== Mus musculus Timm8b (Mitochondrial import inner membrane translocase subunit Tim8 B) ==

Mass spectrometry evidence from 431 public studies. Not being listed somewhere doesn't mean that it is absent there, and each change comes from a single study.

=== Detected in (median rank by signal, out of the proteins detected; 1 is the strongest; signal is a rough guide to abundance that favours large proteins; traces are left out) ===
  kidney tubules [rank 510 of 6100 (2 studies, 420 to 600)]
  intestinal crypts [rank 450 of 4100 (1 study)]
  pancreatic cancer cells [rank 650 of 7100 (1 study)]
  hepatocytes [rank 730 of 3900 (3 studies, 290 to 1800)]
  pancreatic epithelial cells [rank 880 of 5400 (1 study)]
  GT1-7 cells [rank 800 of 3700 (1 study)]
  spinal cord stem cell cultures [rank 1200 of 7700 (1 study)]
  intestinal epithelial cells [rank 1200 of 7300 (1 study)]
  right ventricle [rank 960 of 4800 (4 studies, 710 to 1000)]
  pancreatic cancer organoids [rank 1000 of 5100 (1 study)]
  glomerulus [rank 1100 of 6300 (3 studies, 780 to 3000)]
  RAW264.7 cells [rank 1000 of 4900 (3 studies, 740 to 2800)]
  left ventricle [rank 1100 of 4700 (6 studies, 790 to 2200)]
  Hepa 1-6 cells [rank 1300 of 6100 (2 studies, 800 to 1800)]
  skeletal muscle fibers [rank 740 of 1800 (1 study)]
  mIMCD-3 cells [rank 1200 of 5100 (2 studies, 780 to 1700)]
  KPK cells [rank 1100 of 3700 (1 study)]
  neuroblastoma tumor [rank 1600 of 8200 (2 studies, 970 to 2300)]
  left atrium [rank 1400 of 5500 (1 study)]
  intestine [rank 1600 of 7600 (3 studies, 820 to 2700)]
  cardiomyocytes [rank 1400 of 5800 (2 studies, 1400 to 1500)]
  lens [rank 1100 of 3200 (1 study)]
  right atrium [rank 1400 of 5500 (1 study)]
  soleus muscle [rank 940 of 2400 (3 studies, 450 to 1600)]
  Purkinje cells [rank 1000 of 2600 (1 study)]
  KP-1 cells [rank 1200 of 3600 (1 study)]
  gonadal white adipocytes [rank 1800 of 7600 (1 study)]
  heart [rank 1200 of 3400 (29 studies, middle half 920 to 1700)]
  embryonic cerebral cortex [rank 1600 of 6200 (2 studies, 1600 to 1700)]
  jejunum [rank 1700 of 6700 (2 studies, 1400 to 2100)]
  Renca cells [rank 640 of 920 (1 study)]
  heart left ventricle [rank 1400 of 4200 (3 studies, 880 to 3400)]
  kidney medullary cells [rank 1400 of 4200 (1 study)]
  brown adipose tissue [rank 1400 of 4300 (7 studies, 910 to 2800)]
  primary myoblasts [rank 1500 of 5000 (2 studies, 1500 to 1600)]
  liver [rank 1600 of 5200 (60 studies, middle half 1200 to 2500)]
  granulosa cells [rank 1200 of 3200 (1 study)]
  renal proximal tubule cells [rank 1000 of 2000 (1 study)]
  blood progenitor cells [rank 2000 of 8300 (1 study)]
  splenic red pulp macrophages [rank 1800 of 6400 (1 study)]
  bone marrow-derived dendritic cells [rank 1200 of 2600 (1 study)]
  hematopoietic progenitor cells [rank 1900 of 6600 (1 study)]
  mammary tumor cells [rank 1200 of 2700 (1 study)]
  round spermatids [rank 1800 of 6100 (2 studies, 1800 to 1900)]
  peritoneal macrophages [rank 1900 of 6800 (1 study)]
  kidney [rank 1700 of 5500 (16 studies, middle half 1500 to 2100)]
  stomach [rank 2100 of 8000 (2 studies, 1800 to 2500)]
  intestinal organoids [rank 1600 of 4600 (3 studies, 1500 to 2400)]
  iKras PDAC cells [rank 1700 of 5100 (1 study)]
  cecal submucosal edema [rank 1100 of 2100 (1 study)]
  neocortex [rank 1700 of 5100 (1 study)]
  femur [rank 1900 of 6200 (1 study)]
  cortical neurons [rank 1900 of 6000 (3 studies, 1600 to 2000)]
  hepatoma cells [rank 2300 of 8600 (1 study)]
  embryonic fibroblasts [rank 1700 of 5100 (16 studies, middle half 1300 to 2600)]
  full-grown oocytes [rank 1600 of 4200 (1 study)]
  alveolar type 2 cells [rank 1500 of 3700 (1 study)]
  skeletal muscle [rank 1500 of 3500 (10 studies, middle half 1000 to 1800)]
  Y1 cells [rank 1500 of 3400 (1 study)]
  prostate [rank 1400 of 3100 (2 studies, 1300 to 1500)]
  activated T cells [rank 1300 of 2300 (1 study)]
  heart infarct border zone [rank 1400 of 2900 (1 study)]
  colon [rank 2300 of 7500 (5 studies, 1900 to 2800)]
  colon epithelium (Mus musculus with Citrobacter rodentium) [rank 2100 of 6300 (1 study)]
  Neuro-2a cells [rank 1600 of 3500 (3 studies, 640 to 2000)]
  abscess interface (Mus musculus with Staphylococcus aureus) [rank 1300 of 2200 (1 study)]
  Hoxb8-FL cells [rank 1400 of 2600 (1 study)]
  mini-oocytes [rank 2100 of 6000 (1 study)]
  bEnd.3 cells [rank 2000 of 5300 (2 studies, 1500 to 2600)]
  brain endothelial cells [rank 1900 of 4900 (4 studies, 1700 to 2400)]
  preCFU-E bone marrow progenitors [rank 1800 of 4400 (1 study)]
  T cells [rank 2300 of 6800 (2 studies, 1300 to 3200)]
  hypothalamus [rank 2200 of 6300 (5 studies, 1800 to 3600)]
  Ba/F3 cells [rank 2000 of 5300 (2 studies, 1800 to 2300)]
  neural stem cells [rank 1800 of 4000 (3 studies, 1800 to 4900)]
  C2C12 myotubes [rank 1700 of 3700 (4 studies, 1400 to 2200)]
  cultured hippocampal neurons [rank 1900 of 4400 (1 study)]
  bone marrow-derived dendritic cells (Mus musculus with Murine coronavirus) [rank 1400 of 2600 (1 study)]
  MutuDC cells [rank 2300 of 6400 (1 study)]
  muscle [rank 1700 of 3500 (2 studies, 1500 to 1900)]
  NCU10K cells [rank 1700 of 3600 (1 study)]
  embryonic stem cells [rank 2000 of 4900 (18 studies, middle half 1500 to 2300)]
  brain [rank 2200 of 5600 (27 studies, middle half 1700 to 2900)]
  dentate gyrus [rank 2000 of 4700 (1 study)]
  AML12 cells [rank 1900 of 4100 (1 study)]
  immortalized bone marrow-derived macrophages [rank 1700 of 3500 (3 studies, 1500 to 2000)]
  small cell lung cancer cells [rank 2200 of 5700 (1 study)]
  pelvis [rank 2300 of 6100 (1 study)]
  forearm bone [rank 2400 of 6400 (1 study)]
  sublingual gland [rank 1800 of 3900 (1 study)]
  cerebellum [rank 2300 of 6000 (5 studies, 1900 to 4000)]
  RAW264.7 cells (Mus musculus with Streptococcus suis) [rank 1600 of 2800 (1 study)]
  spermatogonia [rank 2300 of 5900 (2 studies, 2100 to 2500)]
  gastrocnemius muscle [rank 1900 of 4100 (3 studies, 1500 to 2100)]
  submandibular gland [rank 1900 of 3900 (1 study)]
  RIL-175 cells [rank 1300 of 1900 (1 study)]
  kidney abscess (Mus musculus with Staphylococcus aureus) [rank 1400 of 2100 (1 study)]
  mast cells [rank 2500 of 6600 (1 study)]
  Paneth cells [rank 2100 of 4600 (1 study)]
  somites [rank 2700 of 7500 (1 study)]
  CD8+ T cells [rank 2500 of 6600 (7 studies, 950 to 3600)]
  macrophages [rank 2300 of 5500 (2 studies, 1200 to 3300)]
  cortex [rank 2300 of 5400 (2 studies, 1800 to 2700)]
  Hoxb8-derived macrophages [rank 2200 of 5100 (2 studies, 2000 to 2500)]
  cerebral cortex [rank 2600 of 6700 (8 studies, middle half 2400 to 3300)]
  astrocytes [rank 2600 of 6800 (2 studies, 630 to 4600)]
  skin fibroblasts [rank 2300 of 5400 (1 study)]
  hippocampus [rank 2200 of 4800 (23 studies, middle half 1900 to 2800)]
  mixed forebrain culture [rank 1800 of 3300 (1 study)]
  fibroblasts [rank 2600 of 6400 (2 studies, 2000 to 3100)]
  diaphragm [rank 2500 of 6100 (1 study)]
  quadriceps muscle [rank 2200 of 4700 (2 studies, 2000 to 2400)]
  LM3 cells [rank 2500 of 5800 (1 study)]
  muscle satellite cells [rank 1700 of 2700 (1 study)]
  cytotoxic T cells [rank 2600 of 6300 (2 studies, 1900 to 3300)]
  reprogrammed hepatocytes [rank 2100 of 3800 (1 study)]
  fetal liver HSPCs [rank 2000 of 3800 (1 study)]
  N9 microglia [rank 2700 of 6300 (1 study)]
  spleen [rank 3000 of 7800 (8 studies, middle half 2100 to 3500)]
  Paneth cells (Mus musculus with Salmonella enterica) [rank 2300 of 4600 (1 study)]
  embryo [rank 2600 of 5700 (1 study)]
  anterior presomitic mesoderm [rank 2900 of 7500 (1 study)]
  colon epithelial cells [rank 2600 of 5800 (4 studies, 1000 to 5100)]
  posterior presomitic mesoderm [rank 3000 of 7400 (1 study)]
  pancreatic islets [rank 2600 of 5700 (2 studies, 2400 to 2900)]
  cortical cultures [rank 2300 of 4200 (1 study)]
  cortical cultures (Mus musculus with Human alphaherpesvirus 1) [rank 2300 of 4100 (1 study)]
  spinal cord [rank 2600 of 5200 (2 studies, 1500 to 3700)]
  testis [rank 3000 of 7200 (5 studies, 1700 to 6200)]
  thalamus [rank 3400 of 8800 (1 study)]
  3T3-L1 adipocytes [rank 2000 of 3000 (1 study)]
  NIH-3T3 cells [rank 2700 of 5700 (5 studies, 1800 to 3200)]
  cortico-hippocampal neurons [rank 2300 of 3800 (1 study)]
  extensor digitorum longus muscle [rank 2100 of 3400 (2 studies, 1100 to 3200)]
  bone marrow-derived macrophages [rank 2600 of 5000 (4 studies, 1100 to 3900)]
  IMG microglial cells [rank 3400 of 8100 (1 study)]
  CD4+ T cells [rank 2800 of 5900 (4 studies, 1500 to 4800)]
  Th17 cells [rank 2900 of 6000 (1 study)]
  aorta [rank 2400 of 4200 (2 studies, 2200 to 2600)]
  AML cells [rank 2800 of 5600 (1 study)]
  BV-2 cells [rank 2700 of 5200 (2 studies, 1400 to 4000)]
  preMegE bone marrow progenitors [rank 2400 of 4200 (1 study)]
  calvaria [rank 2600 of 4600 (1 study)]
  spermatocytes [rank 3200 of 7000 (1 study)]
  proximal colon [rank 3000 of 5900 (1 study)]
  back skin [rank 2300 of 3600 (1 study)]
  lung neutrophils [rank 2400 of 3800 (1 study)]
  microglia [rank 3000 of 6000 (5 studies, 2100 to 4100)]
  liver-recruited macrophages [rank 2700 of 4600 (1 study)]
  distal colon [rank 3100 of 6000 (1 study)]
  hippocampal neurons [rank 3500 of 8000 (1 study)]
  thymus [rank 3500 of 7900 (2 studies, 3400 to 3700)]
  bone marrow neutrophils [rank 2300 of 3400 (1 study)]
  olfactory bulb [rank 2900 of 5200 (2 studies, 2000 to 3800)]
  ovary [rank 3300 of 6900 (2 studies, 3000 to 3600)]
  spinal cord neural stem cells [rank 2900 of 5400 (1 study)]
  lung tumor [rank 3000 of 5500 (1 study)]
  MIN6 cells [rank 3700 of 8300 (1 study)]
  activated splenocytes [rank 2900 of 5000 (1 study)]
  cardiac outflow tract [rank 3200 of 6200 (1 study)]
  ileum [rank 3300 of 6100 (1 study)]
  B16-F10 cells [rank 3600 of 7400 (1 study)]
  striatum [rank 3300 of 6100 (6 studies, 1800 to 5200)]
  prefrontal cortex [rank 3400 of 6400 (1 study)]
  pluripotent stem cells [rank 3600 of 7000 (1 study)]
  cecum [rank 2800 of 4200 (1 study)]
  peritoneal mast cells [rank 3000 of 4700 (1 study)]
  lung [rank 3600 of 6500 (8 studies, middle half 3200 to 4000)]
  colon (Mus musculus with Citrobacter rodentium) [rank 3100 of 4700 (1 study)]
  small intestine [rank 4000 of 6900 (1 study)]
  pancreas [rank 4200 of 7400 (2 studies, 3600 to 4900)]
  preosteoclasts [rank 3700 of 5600 (1 study)]
  head [rank 4000 of 5800 (1 study)]
  embryo head [rank 4500 of 7400 (1 study)]
  forebrain [rank 4600 of 7600 (1 study)]
  liver sinusoidal endothelial cells [rank 4400 of 6500 (1 study)]
  visceral adipose tissue [rank 5200 of 8700 (1 study)]
  subcutaneous adipose tissue [rank 5400 of 8700 (1 study)]
  glomeruli [rank 5900 of 9700 (1 study)]

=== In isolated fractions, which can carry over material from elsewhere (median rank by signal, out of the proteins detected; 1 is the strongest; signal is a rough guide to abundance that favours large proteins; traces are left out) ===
  heart, mitochondria [rank 260 of 1500 (2 studies, 230 to 300)]
  kidney, mitochondria [rank 390 of 1600 (1 study)]
  liver, mitochondria [rank 450 of 2000 (3 studies, 440 to 480)]
  T-cell blasts, T-cell immunological synaptosomes [rank 620 of 3300 (1 study)]
  brain, mitochondria [rank 660 of 3100 (1 study)]
  GT1-7 cells, mitochondria [rank 860 of 3400 (1 study)]
  primary hepatocytes, culture medium [rank 800 of 2900 (1 study)]
  T-cell blasts, exosomes [rank 850 of 3100 (1 study)]
  GT1-7 cells, light organelle pellet [rank 1000 of 3500 (1 study)]
  kidney, nuclear extract [rank 1600 of 7200 (1 study)]
  liver, nuclear extract [rank 1700 of 6500 (1 study)]
  cortical neuron soma, soma [rank 1700 of 5800 (1 study)]

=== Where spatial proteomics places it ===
  mitochondrion [cortical neurons, primary neurons, kidney, liver, tibialis anterior muscle, E14TG2a cells]

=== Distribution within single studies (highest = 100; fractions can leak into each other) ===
  kidney 100, spleen 23, lung 15
  kidney 100, liver 96, brain 51
  fractions of neural stem cells: nucleus 100, cytosol 55, whole 34
  fractions of 4T1 cells: blebbisomes 100, motile vesicles 16, 2800 g pellet 14, large extracellular vesicles 12, down to small extracellular vesicles 3

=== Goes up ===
  activated vs naive, in primary B cells from mouse lymph nodes: quantified only in Activated control (n=3)
  TLR9 ligand added vs none, in Rock1 knockout B cells stimulated with anti-IgM and anti-CD40, in splenic CD23+ B cells from mice, purified and stimulated in vitro: 1.3× (n=4)
  anti-IgM + anti-CD40 (40 h) vs naive, in B cells purified from lymph nodes of adult C57BL/6 mice: quantified only in IgM + CD40 (n=3)
  anti-IgM + anti-CD40 + IL-4 (40 h) vs naive, in B cells purified from lymph nodes of adult C57BL/6 mice: quantified only in IgM + CD40 + IL-4 (n=3)
  anti-IgM + IL-4 (40 h) vs naive, in B cells purified from lymph nodes of adult C57BL/6 mice: quantified only in IgM + IL-4 (n=3)
  Mtch2 siRNA knockdown vs control siRNA, in mitochondria isolated from immortalized mouse brown adipocytes differentiated in culture: 1.6× (n=4)
  cold (6 °C) for 24 h vs thermoneutrality (30 °C), in crude mitochondrial fraction from brown adipose tissue of adult mice: 4.3× (n=3)
  cold (6 °C) for 3 days vs thermoneutrality (30 °C), in crude mitochondrial fraction from brown adipose tissue of adult mice: 3.4× (n=3)
  cold (6 °C) for 7 days vs thermoneutrality (30 °C), in crude mitochondrial fraction from brown adipose tissue of adult mice: 4.8× (n=3)
  12 weeks high-fat diet vs chow diet, in wild type, in brown adipose tissue of mice: 1.5× (n=4)
  wild-type C. rodentium-attached cells (6 dpi) vs uninfected, in EpCAM+ colonic epithelial cells sorted from distal colon of C57BL/6 mice: 1.9× (n=3)
  CRM12 C. rodentium-attached cells (6 dpi) vs uninfected, in EpCAM+ colonic epithelial cells sorted from distal colon of C57BL/6 mice: 1.5× (n=3)
  Clpp knockout vs control, both with non-targeting siRNA, in immortalized mouse embryonic fibroblasts: quantified only in CLPP KO (n=3)
  Lonp1 siRNA knockdown (48 h) vs non-targeting siRNA, in immortalized mouse embryonic fibroblasts: quantified only in LONP1 KD (n=3)
  Clpp knockout plus Lonp1 knockdown vs control, in immortalized mouse embryonic fibroblasts: quantified only in CLPP KO + LONP1 KD (n=3)
  muscle-specific Taz knockout vs wild type, both on high-fat control diet, in gastrocnemius muscle of adult male mice: 2.6× (n=5)
  muscle-specific Taz knockout vs wild type, both on high-fat diet with fish oil, in gastrocnemius muscle of adult male mice: 2.5× (n=4)
  COX10 knockout vs wild type, in gastrocnemius muscle of adult male mice: 2.8× (n=3)
  72 h vs 0 h, in mouse embryonic stem cell-derived gastruloids: 1.8× (n=3)
  120 h vs 0 h, in mouse embryonic stem cell-derived gastruloids: 1.6× (n=3)
  10 µM remdesivir vs infected DMSO control, in mouse H2.35 liver epithelial cells: 2.3× (n=3)
  4 weeks vs 1 week of age, in kidney of C57BL/6J mice: 1.7× (n=10)
  high-fat diet vs regular chow diet, 3 months, in liver of Ldlr-deficient mice: 2× (n=6)
  IgE and IL-4 vs untreated, in cultured primary mouse mast cells: 1.7× (n=4)
  IgE and IL-33 vs untreated, in cultured primary mouse mast cells: 1.5× (n=4)
  IL-4 and IL-33 vs untreated, in cultured primary mouse mast cells: 2.3× (n=4)
  IgE, IL-4 and IL-33 vs untreated, in cultured primary mouse mast cells: 1.9× (n=4)
  valinomycin vs vehicle, in mouse NIH-3T3 fibroblasts: 2.5× (n=3)
  beta-cell Vps41 knockout vs floxed control, in pancreatic islets of female mice: 1.6× (n=3)
  overfeeding-induced obesity vs ad libitum obesity, in conditioned medium from ex vivo cultured perigonadal adipose tissue of adult male C57BL/6J mice: 2.1× (n=5)
  Mfn2 knockout vs control, at 8 weeks, in YFP-high sorted Purkinje neurons of mice: 1.6× (n=3)
  early diplotene vs late pachytene spermatocytes, in sorted male germ cells from mouse testis: 5.4× (n=3)
  cold (5 °C) vs thermoneutral (30 °C), 3 weeks, in subcutaneous white adipose tissue of male C57BL/6J mice: 5.6× (n=5)
  5% protein vs 20% protein diet, both high-carbohydrate, wild type, in white adipose tissue of mice: 2.2× (n=4)

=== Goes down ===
  Lactobacillus reuteri lysate vs untreated, day 8 of differentiation, in 3T3-L1 adipocytes differentiated in culture: 1.6× (n=4)
  Usp30 knockout vs wild type, IL-2 maintained, in in vitro activated cytotoxic T lymphocytes from mouse, maintained in IL-2: 3.7× (n=4)
  Usp30 knockout vs wild type, both restimulated with anti-CD3 for 4.5 h plus cycloheximide, in in vitro activated cytotoxic T lymphocytes from mouse, maintained in IL-2: 6.7× (n=4)
  serum/LIF steady state vs 2iL ground state, in mouse E14Tg2a embryonic stem cells: 1.8× (n=3)
  2iL to serum/LIF for 1 day vs 2iL, in mouse E14Tg2a embryonic stem cells: 1.6× (n=3)
  2iL to serum/LIF for 3 days vs 2iL, in mouse E14Tg2a embryonic stem cells: 3× (n=3)
  2iL to serum/LIF for 7 days vs 2iL, in mouse E14Tg2a embryonic stem cells: 1.8× (n=3)
  dTAG-V1 (24 h) vs DMSO, in ZFP143-FKBP knock-in E14 mouse embryonic stem cells: 2.6× (n=4)
  unilateral ureteral obstruction vs sham operation, in kidney of adult mice: quantified only in Sham (n=5)
  ischemia-reperfusion injury vs sham, both on methionine-deprived diet, in kidney of male mice: 1.8× (n=3)
  methionine-deprived diet vs control diet, both after ischemia-reperfusion injury, in kidney of male mice: 1.8× (n=3)
  postnatal day 1 vs embryonic day 15.5, wild type, in whole lenses of postnatal day 1 C57BL/6J mice vs whole lenses of embryonic day 15.5 C57BL/6J mice: 1.4× (n=3)
  cerulein-induced acute pancreatitis vs sham, in pancreas of mice: 1.6× (n=6)
  24 h 2D culture of primary hepatocytes vs whole liver, in primary hepatocytes isolated from liver of adult male C57BL/6NTac mice and 2D-cultured vs liver of adult male C57BL/6NTac mice: 2.4× (n=8)
  Pkp2 conditional knockout vs control, in right ventricle of mice: 1.5× (n=5)
  round spermatids vs late diplotene spermatocytes, in sorted male germ cells from mouse testis: 1.5× (n=3)

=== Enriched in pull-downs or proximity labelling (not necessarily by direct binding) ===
  anti-EZH2 pull-down vs IgG control, in immunoprecipitates from the cytoplasmic fraction of mouse B16 melanoma cells: quantified only in EZH2 IP (n=3)
  TRIB3-tGFP pull-down vs tGFP alone, in TurboGFP-Trap pull-downs from mouse IBA brown pre-adipocyte cells with doxycycline-inducible tGFP constructs: 13× (n=3)

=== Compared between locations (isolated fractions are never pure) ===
  MoVes vs small EVs, in extracellular vesicles from mouse 4T1 breast cancer cells: 4.3× higher (n=3)
  cerebellum vs frontal cortex, in Mus musculus: 1.5× lower (n=8)
  kidney vs brain, in Mus musculus: 1.9× higher (n=2)
  kidney vs liver, ZT7, in Mus musculus nuclear extract: 2× higher (n=3)
  liver vs brain, in Mus musculus: 1.9× higher (n=2)
  lung vs kidney, in Mus musculus: 6.4× lower (n=3)
  lung vs liver, ZT7, in Mus musculus nuclear extract: 2× lower (n=3)
  lung vs liver, ZT10, in Mus musculus nuclear extract: 3.9× lower (n=3)
  nucleus vs whole cell input, in mouse neural stem cells: 2.8× higher (n=4)
  nucleus vs cytosol, in mouse neural stem cells: 1.7× higher (n=4)
  preCFU-E vs preMegE, both wild type, in Mus musculus: 1.8× higher (n=3)
  right atrium vs right ventricle, in heart tissue of mice: 1.9× lower (n=3)
  TIS vs parental cell lysate, in Mus musculus T-cell blasts: 110× higher (n=3)
  thymus vs spleen, in Mus musculus: quantified only in spleen (n=3)